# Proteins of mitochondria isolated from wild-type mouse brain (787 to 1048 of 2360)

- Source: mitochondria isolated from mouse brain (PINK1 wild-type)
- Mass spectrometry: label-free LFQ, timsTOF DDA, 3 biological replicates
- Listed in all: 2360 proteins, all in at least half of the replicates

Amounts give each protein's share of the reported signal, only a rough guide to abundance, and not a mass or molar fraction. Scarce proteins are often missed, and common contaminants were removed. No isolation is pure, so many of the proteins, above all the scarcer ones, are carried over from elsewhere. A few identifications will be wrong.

| gene name | protein name | abundance (ppm) | detected in |
| --- | --- | --- | --- |
| Lin7a | Protein lin-7 homolog A | 120 | 3/3 |
| Acadm | Medium-chain specific acyl-CoA dehydrogenase, mitochondrial | 120 | 3/3 |
| Fam136a | Protein FAM136A | 120 | 3/3 |
| Rps19 | Small ribosomal subunit protein eS19 | 120 | 3/3 |
| Me1 | Malic enzyme | 120 | 3/3 |
| Timm10 | Mitochondrial import inner membrane translocase subunit Tim10 | 120 | 3/3 |
| Fkbp2 | Peptidyl-prolyl cis-trans isomerase FKBP2 | 120 | 3/3 |
| Gpd1l | Glycerol-3-phosphate dehydrogenase 1-like protein | 120 | 3/3 |
| Septin2 | Septin-2 | 120 | 3/3 |
| Clic4 | Chloride intracellular channel protein 4 | 120 | 3/3 |
| Kiaa0513 | Uncharacterized protein KIAA0513 | 120 | 3/3 |
| Ctbp1 | C-terminal-binding protein 1 | 120 | 3/3 |
| Pld3 | 5'-3' exonuclease PLD3 | 110 | 3/3 |
| Rpl12 | Large ribosomal subunit protein uL11 | 110 | 3/3 |
| Apoe | Apolipoprotein E | 110 | 3/3 |
| Anxa7 | Annexin A7 | 110 | 3/3 |
| Slc8a1 | Sodium/calcium exchanger 1 | 110 | 3/3 |
| Rps3 | Small ribosomal subunit protein uS3 | 110 | 3/3 |
| Rab1b | Ras-related protein Rab-1B | 110 | 3/3 |
| Scamp5 | Secretory carrier-associated membrane protein 5 | 110 | 3/3 |
| Sec22b | Vesicle-trafficking protein SEC22b | 110 | 3/3 |
| Dclk1 | Serine/threonine-protein kinase DCLK1 | 110 | 3/3 |
| Map2k1 | Dual specificity mitogen-activated protein kinase kinase 1 | 110 | 3/3 |
| Gprin1 | G protein-regulated inducer of neurite outgrowth 1 | 110 | 3/3 |
| Ptprd | Receptor-type tyrosine-protein phosphatase delta | 110 | 3/3 |
| Rps16 | Small ribosomal subunit protein uS9 | 110 | 3/3 |
| Eps15l1 | Epidermal growth factor receptor substrate 15-like 1 | 110 | 3/3 |
| Timm50 | Mitochondrial import inner membrane translocase subunit TIM50 | 110 | 3/3 |
| Atad1 | Outer mitochondrial transmembrane helix translocase | 110 | 3/3 |
| Nipsnap3b | Protein NipSnap homolog 3B | 110 | 3/3 |
| Pmpca | Mitochondrial-processing peptidase subunit alpha | 110 | 3/3 |
| Cops4 | COP9 signalosome complex subunit 4 | 110 | 3/3 |
| Rab5c | Ras-related protein Rab-5C | 110 | 3/3 |
| Adam23 | Disintegrin and metalloproteinase domain-containing protein 23 | 110 | 3/3 |
| Tpp1 | Tripeptidyl-peptidase 1 | 110 | 3/3 |
| Nsfl1c | NSFL1 cofactor p47 | 110 | 3/3 |
| Dpp10 | Inactive dipeptidyl peptidase 10 | 110 | 3/3 |
| Lasp1 | LIM and SH3 domain protein 1 | 110 | 3/3 |
| Kcna2 | Potassium voltage-gated channel subfamily A member 2 | 110 | 3/3 |
| Flot2 | Flotillin-2 | 110 | 3/3 |
| Rpl17 | Large ribosomal subunit protein uL22 | 110 | 3/3 |
| App | Amyloid-beta precursor protein | 110 | 3/3 |
| Comtd1 | Catechol O-methyltransferase domain-containing protein 1 | 110 | 3/3 |
| Gphn | Gephyrin | 110 | 3/3 |
| Cndp2 | Cytosolic non-specific dipeptidase | 110 | 3/3 |
| Armc10 | Armadillo repeat-containing protein 10 | 110 | 3/3 |
| St13 | Hsc70-interacting protein | 110 | 3/3 |
| Pfkl | ATP-dependent 6-phosphofructokinase, liver type | 110 | 3/3 |
| Phyhipl | Phytanoyl-CoA hydroxylase-interacting protein-like | 110 | 3/3 |
| Mtfr1l | Mitochondrial fission regulator 1-like | 110 | 3/3 |
| Atp8a1 | Phospholipid-transporting ATPase IA | 110 | 3/3 |
| Slc25a1 | Tricarboxylate transport protein, mitochondrial | 110 | 3/3 |
| Mfn2 | Mitofusin-2 | 110 | 3/3 |
| Septin4 | Septin-4 | 110 | 3/3 |
| Txnrd2 | Thioredoxin reductase 2, mitochondrial | 110 | 3/3 |
| Gpx4 | Phospholipid hydroperoxide glutathione peroxidase GPX4 | 110 | 3/3 |
| Pcyox1 | Prenylcysteine oxidase 1 | 110 | 3/3 |
| Gna11 | Guanine nucleotide-binding protein subunit alpha-11 | 110 | 3/3 |
| Pdia4 | Protein disulfide-isomerase A4 | 110 | 3/3 |
| Gfm1 | Elongation factor G, mitochondrial | 110 | 3/3 |
| Ppp1r1b | Protein phosphatase 1 regulatory subunit 1B | 110 | 3/3 |
| Ppa1 | Inorganic pyrophosphatase | 110 | 3/3 |
| Vcan | Versican core protein | 110 | 3/3 |
| Cryzl2 | Quinone oxidoreductase-like protein 2 | 110 | 3/3 |
| Tfam | Transcription factor A, mitochondrial | 110 | 3/3 |
| Ube2n | Ubiquitin-conjugating enzyme E2 N | 110 | 3/3 |
| Aldh4a1 | Delta-1-pyrroline-5-carboxylate dehydrogenase, mitochondrial | 110 | 3/3 |
| Abcb7 | Iron-sulfur clusters transporter ABCB7, mitochondrial | 110 | 3/3 |
| Slc25a25 | Mitochondrial adenyl nucleotide antiporter SLC25A25 | 110 | 3/3 |
| Iqsec1 | IQ motif and SEC7 domain-containing protein 1 | 110 | 3/3 |
| Slc2a3 | Solute carrier family 2, facilitated glucose transporter member 3 | 110 | 3/3 |
| Rps12 | Small ribosomal subunit protein eS12 | 110 | 3/3 |
| Erlin2 | Erlin-2 | 100 | 3/3 |
| Hsdl1 | Inactive hydroxysteroid dehydrogenase-like protein 1 | 100 | 3/3 |
| Gaa | Lysosomal alpha-glucosidase | 100 | 3/3 |
| Prnp | Major prion protein | 100 | 3/3 |
| Macrod1 | ADP-ribose glycohydrolase MACROD1 | 100 | 3/3 |
| Tpt1 | Translationally-controlled tumor protein | 100 | 3/3 |
| Pip5k1c | Phosphatidylinositol 4-phosphate 5-kinase type-1 gamma | 100 | 3/3 |
| Rpl6 | Large ribosomal subunit protein eL6 | 100 | 3/3 |
| Ganab | Neutral alpha-glucosidase AB | 100 | 3/3 |
| Atl1 | Atlastin-1 | 100 | 3/3 |
| Gcat | 2-amino-3-ketobutyrate coenzyme A ligase, mitochondrial | 100 | 3/3 |
| Kcnj10 | ATP-sensitive inward rectifier potassium channel 10 | 100 | 3/3 |
| Cap2 | Adenylyl cyclase-associated protein 2 | 100 | 3/3 |
| Ap2s1 | AP-2 complex subunit sigma | 100 | 3/3 |
| Cfl2 | Cofilin-2 | 100 | 3/3 |
| Ap3d1 | AP-3 complex subunit delta-1 | 100 | 3/3 |
| Timm10b | Mitochondrial import inner membrane translocase subunit Tim10 B | 100 | 3/3 |
| Slc32a1 | Vesicular inhibitory amino acid transporter | 99 | 3/3 |
| Syt7 | Synaptotagmin-7 | 99 | 3/3 |
| Dhodh | Dihydroorotate dehydrogenase (quinone), mitochondrial | 99 | 3/3 |
| Rap2b | Ras-related protein Rap-2b | 99 | 3/3 |
| Cdh2 | Cadherin-2 | 99 | 3/3 |
| Gabrb1 | Gamma-aminobutyric acid receptor subunit beta-1 | 99 | 3/3 |
| Bcat1 | Branched-chain-amino-acid aminotransferase, cytosolic | 99 | 3/3 |
| Rpl19 | Large ribosomal subunit protein eL19 | 98 | 3/3 |
| Rpl10a | Large ribosomal subunit protein uL1 | 98 | 3/3 |
| Rpl23 | Large ribosomal subunit protein uL14 | 98 | 3/3 |
| Lcp1 | Plastin-2 | 98 | 3/3 |
| Scrn1 | Secernin-1 | 98 | 3/3 |
| Rpl24 | Large ribosomal subunit protein eL24 | 98 | 3/3 |
| Ppp1cb | Serine/threonine-protein phosphatase PP1-beta catalytic subunit | 97 | 3/3 |
| Prps1 | Ribose-phosphate pyrophosphokinase 1 | 97 | 3/3 |
| Ppp1r7 | Protein phosphatase 1 regulatory subunit 7 | 97 | 3/3 |
| Akr1b10 | aldose reductase | 96 | 3/3 |
| Ttyh1 | Protein tweety homolog 1 | 96 | 3/3 |
| Hexb | Beta-hexosaminidase subunit beta | 96 | 3/3 |
| Git1 | ARF GTPase-activating protein GIT1 | 96 | 3/3 |
| Gmfb | Glia maturation factor beta | 96 | 3/3 |
| Trim2 | Tripartite motif-containing protein 2 | 96 | 3/3 |
| Pcbp2 | Poly(rC)-binding protein 2 | 96 | 3/3 |
| Stx7 | Syntaxin-7 | 96 | 3/3 |
| Cdc42bpb | Serine/threonine-protein kinase MRCK beta | 96 | 3/3 |
| Mt3 | Metallothionein-3 | 95 | 3/3 |
| Vwa8 | von Willebrand factor A domain-containing protein 8 | 95 | 3/3 |
| Dnaja1 | DnaJ homolog subfamily A member 1 | 95 | 3/3 |
| Isca1 | Iron-sulfur cluster assembly 1 homolog, mitochondrial | 95 | 3/3 |
| Bcl2l13 | Bcl-2-like protein 13 | 95 | 3/3 |
| Stx12 | Syntaxin-12 | 94 | 3/3 |
| Bckdha | 2-oxoisovalerate dehydrogenase subunit alpha, mitochondrial | 93 | 3/3 |
| Bcs1l | Mitochondrial chaperone BCS1 | 93 | 3/3 |
| Slc25a23 | Mitochondrial adenyl nucleotide antiporter SLC25A23 | 93 | 3/3 |
| Erp29 | Endoplasmic reticulum resident protein 29 | 93 | 3/3 |
| Slc44a1 | Choline transporter-like protein 1 | 92 | 3/3 |
| Ndrg4 | Protein NDRG4 | 92 | 3/3 |
| Eif4h | Eukaryotic translation initiation factor 4H | 92 | 3/3 |
| Chchd4 | Mitochondrial intermembrane space import and assembly protein 40 | 92 | 3/3 |
| Mpp2 | MAGUK p55 subfamily member 2 | 92 | 3/3 |
| Rcn2 | Reticulocalbin-2 | 91 | 3/3 |
| Cmpk2 | UMP-CMP kinase 2, mitochondrial | 91 | 3/3 |
| Calb1 | Calbindin | 91 | 3/3 |
| Nrxn1 | Neurexin-1 | 91 | 3/3 |
| Ahcyl2 | Putative adenosylhomocysteinase 3 | 90 | 3/3 |
| Ube2v2 | Ubiquitin-conjugating enzyme E2 variant 2 | 90 | 3/3 |
| Ptges2 | Prostaglandin E synthase 2 | 90 | 3/3 |
| Pdxp | Chronophin | 90 | 3/3 |
| Acat2 | Acetyl-CoA acetyltransferase, cytosolic | 89 | 3/3 |
| Pgm2l1 | Glucose 1,6-bisphosphate synthase | 89 | 3/3 |
| Gad1 | Glutamate decarboxylase 1 | 89 | 3/3 |
| Opalin | Opalin | 89 | 3/3 |
| Aldh18a1 | Delta-1-pyrroline-5-carboxylate synthase | 89 | 3/3 |
| Psma6 | Proteasome subunit alpha type-6 | 88 | 3/3 |
| Cds2 | Phosphatidate cytidylyltransferase 2 | 88 | 3/3 |
| Ap3b2 | AP-3 complex subunit beta-2 | 88 | 3/3 |
| Txn2 | Thioredoxin, mitochondrial | 88 | 3/3 |
| Slc1a4 | Neutral amino acid transporter A | 88 | 3/3 |
| Nceh1 | Neutral cholesterol ester hydrolase 1 | 88 | 3/3 |
| Acaa1a | 3-ketoacyl-CoA thiolase A, peroxisomal | 88 | 3/3 |
| Arfgap1 | ADP-ribosylation factor GTPase-activating protein 1 | 88 | 3/3 |
| H2ac13/Hist1h2ao/H2ac4/… | Histone H2A type 1-I | 87 | 3/3 |
| Glg1 | Golgi apparatus protein 1 | 87 | 3/3 |
| Snap47 | Synaptosomal-associated protein 47 | 87 | 3/3 |
| Wars1 | Tryptophan--tRNA ligase, cytoplasmic | 87 | 3/3 |
| Kif5c | Kinesin heavy chain isoform 5C | 87 | 3/3 |
| Pdpr | Pyruvate dehydrogenase phosphatase regulatory subunit, mitochondrial | 86 | 3/3 |
| Rab5a | Ras-related protein Rab-5A | 86 | 3/3 |
| Rgs6 | Regulator of G-protein signaling 6 | 86 | 3/3 |
| Tomm20 | Mitochondrial import receptor subunit TOM20 homolog | 86 | 3/3 |
| Arf5 | ADP-ribosylation factor 5 | 86 | 3/3 |
| Mtpn | Myotrophin | 85 | 3/3 |
| Mapre1 | Microtubule-associated protein RP/EB family member 1 | 85 | 3/3 |
| Sdr39u1 | Epimerase family protein SDR39U1 | 85 | 3/3 |
| Lypla1 | Acyl-protein thioesterase 1 | 85 | 3/3 |
| Eef1d | Elongation factor 1-delta | 84 | 3/3 |
| Pde10a | cAMP and cAMP-inhibited cGMP 3',5'-cyclic phosphodiesterase 10A | 84 | 3/3 |
| Slc25a27 | Mitochondrial uncoupling protein 4 | 84 | 3/3 |
| Rnh1 | Ribonuclease inhibitor | 84 | 3/3 |
| Dnpep | Aspartyl aminopeptidase | 84 | 3/3 |
| Mgll | Monoglyceride lipase | 84 | 3/3 |
| Tollip | Toll-interacting protein | 83 | 3/3 |
| Vps29 | Vacuolar protein sorting-associated protein 29 | 83 | 3/3 |
| Rps18 | Small ribosomal subunit protein uS13 | 83 | 3/3 |
| Tom1l2 | TOM1-like protein 2 | 83 | 3/3 |
| Cspg5 | Chondroitin sulfate proteoglycan 5 | 83 | 3/3 |
| Rpl30 | Large ribosomal subunit protein eL30 | 83 | 3/3 |
| Septin9 | Septin-9 | 83 | 3/3 |
| Clta | Clathrin light chain A | 82 | 3/3 |
| Rpl14 | Large ribosomal subunit protein eL14 | 82 | 3/3 |
| Rab35 | Ras-related protein Rab-35 | 82 | 3/3 |
| Hacd3 | Very-long-chain (3R)-3-hydroxyacyl-CoA dehydratase 3 | 81 | 3/3 |
| Cttn | Src substrate cortactin | 81 | 3/3 |
| Hccs | Holocytochrome c-type synthase | 81 | 3/3 |
| Nrn1 | Neuritin | 81 | 3/3 |
| Rps20 | Small ribosomal subunit protein uS10 | 80 | 3/3 |
| Cyb5r1 | NADH-cytochrome b5 reductase 1 | 80 | 3/3 |
| Taok1 | Serine/threonine-protein kinase TAO1 | 80 | 2/3 |
| Atp6v1g1 | V-type proton ATPase subunit G 1 | 80 | 3/3 |
| Eif4a2 | Eukaryotic initiation factor 4A-II | 80 | 3/3 |
| Cmpk1 | UMP-CMP kinase | 80 | 3/3 |
| Chl1 | Neural cell adhesion molecule L1-like protein | 80 | 3/3 |
| Rps13 | Small ribosomal subunit protein uS15 | 80 | 3/3 |
| Rps24 | Small ribosomal subunit protein eS24 | 80 | 3/3 |
| Akr7a2 | Aflatoxin B1 aldehyde reductase member 2 | 79 | 3/3 |
| Cotl1 | Coactosin-like protein | 79 | 3/3 |
| Synpo | Synaptopodin | 79 | 3/3 |
| Plxna4 | Plexin-A4 | 79 | 3/3 |
| Tln2 | Talin-2 | 79 | 3/3 |
| Gltp | Glycolipid transfer protein | 79 | 3/3 |
| Abhd10 | Palmitoyl-protein thioesterase ABHD10, mitochondrial | 79 | 3/3 |
| Ola1 | Obg-like ATPase 1 | 79 | 3/3 |
| Shank1 | SH3 and multiple ankyrin repeat domains protein 1 | 78 | 3/3 |
| Tspan2 | Tetraspanin-2 | 78 | 3/3 |
| Rab24 | Ras-related protein Rab-24 | 78 | 3/3 |
| Rap1b | Ras-related protein Rap-1b | 78 | 3/3 |
| Myl12b | Myosin regulatory light chain 12B | 77 | 3/3 |
| Pdcd6ip | Programmed cell death 6-interacting protein | 77 | 3/3 |
| Acsl1 | Long-chain-fatty-acid--CoA ligase 1 | 77 | 3/3 |
| Slc6a17 | Sodium-dependent neutral amino acid transporter SLC6A17 | 77 | 3/3 |
| Dlg3 | Disks large homolog 3 | 77 | 3/3 |
| Pals2 | Protein PALS2 | 76 | 3/3 |
| Pdp1 | [Pyruvate dehydrogenase [acetyl-transferring]]-phosphatase 1, mitochondrial | 76 | 3/3 |
| Cd200 | OX-2 membrane glycoprotein | 76 | 3/3 |
| Slc25a51 | Mitochondrial nicotinamide adenine dinucleotide transporter SLC25A51 | 76 | 3/3 |
| Mtarc2 | Mitochondrial amidoxime reducing component 2 | 76 | 3/3 |
| Ubqln2 | Ubiquilin-2 | 76 | 3/3 |
| Myo1d | Unconventional myosin-Id | 75 | 3/3 |
| Atp5f1e | ATP synthase F(1) complex subunit epsilon, mitochondrial | 75 | 2/3 |
| Grhpr | Glyoxylate reductase/hydroxypyruvate reductase | 75 | 3/3 |
| Prkcsh | Glucosidase 2 subunit beta | 75 | 3/3 |
| Crat | Carnitine O-acetyltransferase | 75 | 3/3 |
| Farp1 | FERM, ARHGEF and pleckstrin domain-containing protein 1 | 75 | 3/3 |
| Pnpt1 | Polyribonucleotide nucleotidyltransferase 1, mitochondrial | 75 | 3/3 |
| Ube2v1 | Ubiquitin-conjugating enzyme E2 variant 1 | 75 | 3/3 |
| Icam5 | Intercellular adhesion molecule 5 | 74 | 3/3 |
| Pde1b | Dual specificity calcium/calmodulin-dependent 3',5'-cyclic nucleotide phosphodiesterase 1B | 74 | 3/3 |
| Prodh | Proline dehydrogenase 1, mitochondrial | 74 | 3/3 |
| Csnk2b | Casein kinase II subunit beta | 74 | 3/3 |
| Acot2 | Acyl-coenzyme A thioesterase 2, mitochondrial | 74 | 3/3 |
| Vps26b | Vacuolar protein sorting-associated protein 26B | 74 | 3/3 |
| Gabbr1 | Gamma-aminobutyric acid type B receptor subunit 1 | 73 | 3/3 |
| Mthfd1 | C-1-tetrahydrofolate synthase, cytoplasmic | 73 | 3/3 |
| Ptges3 | Prostaglandin E synthase 3 | 73 | 3/3 |
| Cd9 | CD9 antigen | 73 | 3/3 |
| Pgd | 6-phosphogluconate dehydrogenase, decarboxylating | 71 | 3/3 |
| Lin7c | Protein lin-7 homolog C | 71 | 3/3 |
| Pip4k2b | Phosphatidylinositol 5-phosphate 4-kinase type-2 beta | 71 | 3/3 |
| Nlgn3 | Neuroligin-3 | 71 | 3/3 |
| Lgi3 | Leucine-rich repeat LGI family member 3 | 71 | 3/3 |
| Nomo1 | BOS complex subunit NOMO1 | 71 | 3/3 |
| Hspa2 | Heat shock-related 70 kDa protein 2 | 71 | 3/3 |
| Slc30a9 | Proton-coupled zinc antiporter SLC30A9, mitochondrial | 70 | 3/3 |
| Prkce | Protein kinase C epsilon type | 70 | 3/3 |
| Tpm1 | Tropomyosin 1, alpha | 70 | 3/3 |
| Ppid | Peptidyl-prolyl cis-trans isomerase D | 70 | 3/3 |
| Pcp4 | Calmodulin regulator protein PCP4 | 69 | 3/3 |
| Abi2 | Abl interactor 2 | 69 | 3/3 |
| Sh3bgrl3 | SH3 domain-binding glutamic acid-rich-like protein 3 | 69 | 3/3 |
| Nrxn3 | Neurexin-3 | 69 | 3/3 |
| Rock2 | Rho-associated protein kinase 2 | 69 | 3/3 |
| Fam162a | Protein FAM162A | 68 | 3/3 |
| Nudt3 |  | 68 | 3/3 |
| Rasal1 | RasGAP-activating-like protein 1 | 68 | 3/3 |
| Brk1 | Protein BRICK1 | 68 | 3/3 |
| Dusp3 | Dual specificity protein phosphatase 3 | 68 | 3/3 |
| Atic | Bifunctional purine biosynthesis protein ATIC | 68 | 3/3 |
| Ttc7b | Tetratricopeptide repeat protein 7B | 67 | 3/3 |
| Tmem11 | Transmembrane protein 11, mitochondrial | 67 | 3/3 |
| Picalm | Phosphatidylinositol-binding clathrin assembly protein | 67 | 3/3 |
| Atp6v1f | V-type proton ATPase subunit F | 67 | 3/3 |
| Gstk1 | Glutathione S-transferase kappa 1 | 67 | 3/3 |
| Grb2 | Growth factor receptor-bound protein 2 | 66 | 3/3 |